== Sus scrofa Adenylosuccinate synthetase isozyme 1 (ADSSL1) ==

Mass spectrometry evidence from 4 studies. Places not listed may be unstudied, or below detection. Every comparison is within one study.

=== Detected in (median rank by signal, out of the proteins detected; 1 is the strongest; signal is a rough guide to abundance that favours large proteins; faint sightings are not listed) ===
- vocal fold	no. 190 of 1600 (1 study)
- right ventricle	no. 940 of 5000 (1 study)
- heart	no. 530 of 1400 (1 study)
- left ventricle	no. 1100 of 5000 (1 study)
- left atrium	no. 1100 of 5200 (1 study)
- right atrium	no. 1100 of 5200 (1 study)
- pituitary gland	no. 3100 of 6400 (1 study)